Plasmodium berghei Uncharacterized protein (PBANKA_1342500)

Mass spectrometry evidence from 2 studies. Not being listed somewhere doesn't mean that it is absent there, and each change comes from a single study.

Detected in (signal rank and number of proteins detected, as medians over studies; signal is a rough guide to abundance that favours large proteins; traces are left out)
  schizonts	no. 460 of 1800 (1 study)
  salivary gland (Anopheles gambiae with Plasmodium berghei)	no. 1400 of 3000 (1 study)

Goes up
  salivary glands of adult female Anopheles gambiae mosquitoes | Plasmodium berghei infection vs uninfected | quantified only in P. berghei infected (n=3)

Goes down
  saponin-treated schizonts purified from infected mice, Plasmodium berghei ANKA | gexp15 knockout vs parental wild type | 1.7× (n=4)